== CYP2S1 Cytochrome P450 2S1 in Homo sapiens (entries 1 to 180 of 360) ==

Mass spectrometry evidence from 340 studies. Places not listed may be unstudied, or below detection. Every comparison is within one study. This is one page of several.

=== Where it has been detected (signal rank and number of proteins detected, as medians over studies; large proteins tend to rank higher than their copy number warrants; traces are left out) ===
intestinal organoid monolayers (Homo sapiens with microbial community); rank 130 of 6300 (1 study)
jejunal enteroids; rank 340 of 6700 (1 study)
jejunal enterocytes; rank 480 of 6200 (1 study)
pluripotent stem cells; rank 460 of 5600 (1 study)
iPSC-derived cardiomyocyte differentiation culture; rank 420 of 4400 (1 study)
iPS cells; rank 380 of 3400 (5 studies, 300 to 1800)
induced pluripotent stem cells; rank 580 of 7000 (20 studies, middle half 490 to 860)
urothelial tumoroids; rank 430 of 3800 (1 study)
patient-derived tumoroids; rank 590 of 6600 (1 study)
urothelial tumor cells; rank 450 of 3700 (1 study)
jejunal mucosa; rank 620 of 6400 (1 study)
intestinal epithelial cell monolayers; rank 590 of 5500 (1 study)
enteroids; rank 660 of 6300 (1 study)
intestine; rank 460 of 2600 (1 study)
OE19 cells; rank 570 of 3200 (1 study)
ChiPS4 cells; rank 680 of 3900 (1 study)
colorectal cancer organoids; rank 950 of 6200 (3 studies, 790 to 1100)
trophectoderm-like cells; rank 1200 of 8600 (1 study)
colorectal adenoma; rank 940 of 5200 (2 studies, 840 to 1000)
KM12SM cells; rank 1100 of 6700 (1 study)
nasal epithelium ALI culture; rank 920 of 4300 (1 study)
NT2-D1 cells; rank 980 of 4800 (1 study)
PSN1 cells; rank 1300 of 8900 (1 study)
KM12C cells; rank 1200 of 6800 (1 study)
nasal epithelium ALI culture (Homo sapiens with Severe acute respiratory syndrome coronavirus 2); rank 950 of 4300 (1 study)
LS174T cells; rank 1100 of 6000 (1 study)
ABC-1 cells; rank 870 of 3300 (1 study)
LS180 cells; rank 1600 of 11000 (1 study)
liver metastasis; rank 1300 of 7000 (1 study)
embryonic stem cells; rank 1300 of 7100 (6 studies, 410 to 2400)
cholangiocytes; rank 1400 of 7500 (1 study)
stem cell-derived cerebral organoids; rank 1200 of 5600 (1 study)
bile duct; rank 1100 of 4600 (1 study)
iPSC-derived cardiomyocytes; rank 1600 of 8800 (2 studies, 1200 to 2100)
cancer-associated fibroblasts; rank 1500 of 6700 (2 studies, 1400 to 1600)
iPSC-derived microglia; rank 1500 of 6500 (3 studies, 950 to 2200)
SW1463 cells; rank 1700 of 8600 (1 study)
cerebral organoids; rank 1300 of 4700 (3 studies, 1100 to 1900)
cytotrophoblast progenitor cells; rank 1000 of 2900 (1 study)
HCCLM3 cells; rank 1400 of 5800 (1 study)
bronchial epithelial cells (Homo sapiens with Severe acute respiratory syndrome coronavirus 2); rank 1400 of 5400 (1 study)
bronchial epithelial cells (Homo sapiens with Severe acute respiratory syndrome-related coronavirus); rank 1400 of 5400 (1 study)
AGS cells; rank 1400 of 5300 (3 studies, 940 to 1900)
iPSC-derived macrophages; rank 1400 of 5300 (3 studies, 1300 to 2800)
BxPC-3 cells; rank 1100 of 3400 (2 studies)
KM12 cells; rank 1500 of 5500 (2 studies, 1200 to 1700)
esophagus; rank 1500 of 5900 (2 studies, 1400 to 1600)
A549 cells (Homo sapiens with Influenza A virus); rank 1800 of 8600 (3 studies, 1600 to 2600)
HPAF-II cells; rank 1200 of 3800 (2 studies, 990 to 1500)
limbal epithelial stem cells; rank 1300 of 4100 (1 study)
Capan-2 cells; rank 1500 of 4900 (1 study)
small airway; rank 1100 of 2600 (1 study)
rectal cancer; rank 1300 of 4000 (1 study)
GP2d cells; rank 1700 of 6200 (1 study)
placenta barrier model; rank 1800 of 7000 (1 study)
pancreatic ductal adenocarcinoma cells; rank 800 of 1400 (1 study)
HPAC cells; rank 1000 of 2400 (3 studies, 740 to 1600)
mature monocyte-derived dendritic cells; rank 1300 of 3800 (1 study)
MUTZ-3 cells; rank 1400 of 4200 (1 study)
oral squamous cell carcinoma tissue; rank 900 of 1700 (1 study)
2102Ep cells; rank 1200 of 3200 (1 study)
monocytes; rank 1200 of 2800 (1 study)
cancer cell lines; rank 1800 of 6600 (1 study)
monocyte-derived mature dendritic cells; rank 1400 of 3900 (1 study)
pancreatic tumor epithelium; rank 1300 of 3200 (1 study)
blastocyst; rank 1800 of 5800 (1 study)
Caco-2 cells; rank 1600 of 4900 (6 studies, 810 to 4100)
trophectoderm stem cells; rank 1300 of 3000 (1 study)
mature monocyte-derived dendritic cells (Homo sapiens with human herpesvirus 2); rank 1500 of 3800 (1 study)
bronchial epithelial cells; rank 1600 of 4600 (2 studies, 1500 to 1700)
iPSC-derived podocytes; rank 1400 of 3400 (1 study)
A549 cells (Homo sapiens with Human adenovirus C serotype 5); rank 1800 of 5600 (1 study)
monocyte-derived mature dendritic cells (Homo sapiens with Human alphaherpesvirus 2); rank 1500 of 3900 (1 study)
iPSC-derived cardiac cells; rank 2000 of 6800 (1 study)
3D bone model; rank 1400 of 3300 (1 study)
induced neurons; rank 2300 of 8700 (2 studies, 1500 to 3200)
honeycomb cyst airway; rank 1500 of 3500 (1 study)
mature monocyte-derived dendritic cells (Homo sapiens with human herpesvirus 1); rank 1500 of 3800 (1 study)
monocytes (Homo sapiens with Zika virus); rank 1300 of 2800 (1 study)
macrophages; rank 1500 of 3600 (2 studies, 1300 to 1800)
AsPC-1 cells; rank 1700 of 4600 (2 studies, 1600 to 1900)
N/TERT-1 keratinocytes; rank 2100 of 6900 (1 study)
monocyte-derived mature dendritic cells (Homo sapiens with Human alphaherpesvirus 1); rank 1600 of 3900 (1 study)
epithelium overlying fibroblastic foci; rank 1300 of 2500 (1 study)
LS1034 cells; rank 2400 of 7900 (1 study)
HaCaT cells; rank 2000 of 5200 (4 studies, 570 to 4400)
A549 cells; rank 2200 of 6900 (21 studies, middle half 1900 to 2900)
microglia; rank 2300 of 7200 (1 study)
A549 cells (Homo sapiens with Simian adenovirus Y25 with Severe acute respiratory syndrome coronavirus 2); rank 2200 of 6400 (1 study)
ileum; rank 1700 of 3500 (1 study)
colon goblet cells; rank 2300 of 6800 (1 study)
H9 embryonic stem cells; rank 1900 of 4600 (1 study)
Caco-2 cells (Homo sapiens with Severe acute respiratory syndrome coronavirus 2); rank 2100 of 5200 (3 studies, 1700 to 3700)
tonsil; rank 2000 of 5000 (1 study)
KM12L4a cells; rank 2200 of 5600 (1 study)
A549-ACE2 cells; rank 2300 of 6000 (2 studies, 1800 to 2800)
colon organoids; rank 2200 of 5400 (2 studies, 1500 to 2900)
gastric cancer cell lines; rank 2600 of 7500 (1 study)
KGN cells; rank 1800 of 3800 (2 studies, 1400 to 2300)
pancreatic cancer cell lines; rank 1800 of 3500 (1 study)
A549-ACE2 cells (Homo sapiens with Severe acute respiratory syndrome coronavirus 2); rank 2400 of 6000 (2 studies, 1900 to 2800)
colorectal tumor; rank 1900 of 4000 (5 studies, 1500 to 3800)
naive pluripotent stem cells; rank 2000 of 4300 (1 study)
MKN45 cells; rank 1500 of 2400 (1 study)
pancreas; rank 2500 of 6300 (2 studies, 1500 to 3500)
craniopharyngioma; rank 1900 of 3600 (1 study)
trophoblast stem cells; rank 2300 of 5200 (2 studies, 2000 to 2600)
monocyte-derived macrophages; rank 2300 of 5000 (8 studies, middle half 1600 to 2700)
pancreatic duct-like organoids; rank 2300 of 5000 (2 studies, 1800 to 2800)
A549 cells (Homo sapiens with Influenza B virus); rank 2400 of 5300 (1 study)
lung tumor; rank 2500 of 5900 (2 studies, 1800 to 3200)
2-cell embryo; rank 2600 of 6100 (1 study)
colon; rank 2200 of 4400 (5 studies, 1100 to 3200)
bronchoalveolar lavage fluid; rank 2300 of 4600 (1 study)
OE33 cells; rank 2500 of 5500 (1 study)
SUIT-2 cells; rank 1700 of 2500 (1 study)
embryoid bodies; rank 3000 of 7200 (1 study)
liver sinusoidal endothelial cells; rank 2900 of 6800 (1 study)
lung adenocarcinoma cells; rank 3000 of 7100 (2 studies, 2500 to 3500)
germinal vesicle oocytes; rank 2800 of 6000 (1 study)
KYSE-270 cells; rank 3300 of 8300 (1 study)
hepatic stellate cells; rank 3000 of 6400 (1 study)
THP-1 macrophages; rank 2700 of 5200 (4 studies, 2100 to 3800)
retinal pigment epithelium; rank 3200 of 7100 (1 study)
olfactory mucosa; rank 2200 of 3300 (1 study)
COR-L24 cells; rank 3500 of 8500 (1 study)
thyroid gland; rank 2400 of 4000 (1 study)
A549 cells (Homo sapiens with Severe acute respiratory syndrome coronavirus 2); rank 2600 of 4500 (3 studies, 2200 to 3000)
A549-hACE2 cells (Homo sapiens with Severe acute respiratory syndrome coronavirus 2); rank 3200 of 6700 (1 study)
oral squamous cell carcinoma; rank 2700 of 4600 (1 study)
CaOV3 cells; rank 2800 of 5000 (1 study)
A549-hACE2 cells; rank 3300 of 6700 (1 study)
iPSC-derived endothelial cells; rank 3300 of 6700 (1 study)
A549-ACE2 cells (Homo sapiens with Severe acute respiratory syndrome-related coronavirus); rank 3000 of 5700 (1 study)
exocrine pancreas parenchyma; rank 3100 of 5900 (1 study)
SKM-1 cells; rank 3100 of 6000 (1 study)
pancreatic cancer cells; rank 3200 of 6300 (1 study)
keratinocytes; rank 2700 of 4300 (3 studies, 2500 to 2700)
colon mucosa; rank 2900 of 4900 (1 study)
pancreatic stroma; rank 3000 of 5300 (1 study)
lung; rank 3900 of 8800 (3 studies, 3600 to 4100)
iPSC-derived midbrain progenitor cells; rank 3500 of 6700 (1 study)
transplanted colon organoids; rank 2900 of 4700 (1 study)
foreskin fibroblasts; rank 4000 of 9000 (1 study)
metastatic pancreatic ductal adenocarcinoma tumor; rank 3600 of 7000 (1 study)
PNT1A cells; rank 3100 of 5300 (1 study)
pleura; rank 3200 of 5500 (1 study)
iPSC-derived cardioids; rank 2900 of 4600 (1 study)
SNU-423 cells; rank 3600 of 6600 (1 study)
PEO1 cells; rank 3500 of 6300 (1 study)
THP-1 cells; rank 3100 of 4800 (5 studies, 2400 to 4000)
SW480 cells; rank 3700 of 6900 (7 studies, 2400 to 4700)
iPSC-derived myoblasts; rank 3300 of 5700 (1 study)
OCI-AML2 cells; rank 3200 of 5200 (2 studies, 2300 to 4100)
ovarian tumor; rank 4000 of 8100 (2 studies, 3600 to 4400)
SU.86.86 cells; rank 4000 of 7900 (1 study)
head and neck squamous cell carcinoma tumor; rank 4300 of 9200 (1 study)
iPSC-derived retinal pigment epithelium; rank 3900 of 7600 (1 study)
HepG2 cells; rank 4000 of 7500 (4 studies, 820 to 5300)
HT-29 cells; rank 4000 of 7500 (5 studies, 450 to 4600)
MRC-5 cells; rank 3600 of 5900 (1 study)
organotypic epidermis; rank 3800 of 6700 (1 study)
proximal tubular epithelial cells; rank 3700 of 6400 (1 study)
DLD-1 cells; rank 4200 of 7800 (4 studies, 2300 to 5200)
PC-3 cells; rank 4100 of 7600 (3 studies, 550 to 4700)
MDA-MB-468 cells; rank 4400 of 8800 (2 studies, 4200 to 4700)
A431 cells; rank 3800 of 6200 (2 studies, 2400 to 5200)
induced hepatocytes; rank 3700 of 5900 (1 study)
ME-1 cells; rank 3700 of 5800 (1 study)
HCT116 cells; rank 4000 of 6700 (8 studies, middle half 3400 to 4800)
pancreatic tumor; rank 4600 of 8200 (2 studies, 4100 to 5000)
MRC-5 cells (Homo sapiens with Simian adenovirus Y25 with Severe acute respiratory syndrome coronavirus 2); rank 3900 of 5900 (1 study)
Hep3B2.1-7 cells; rank 4100 of 6600 (1 study)
mobilized peripheral blood CD34+ cells; rank 4700 of 8300 (1 study)
choroid plexus organoids; rank 4100 of 6300 (1 study)
T47D cells; rank 4200 of 6400 (2 studies, 3600 to 4800)
Ewing sarcoma xenograft tumors (Homo sapiens with Mus musculus); rank 3900 of 5600 (1 study)
KBM-7 cells; rank 4600 of 7500 (1 study)
SW620 cells; rank 4300 of 6800 (3 studies, 2800 to 4600)
Calu-3 cells; rank 4500 of 7400 (1 study)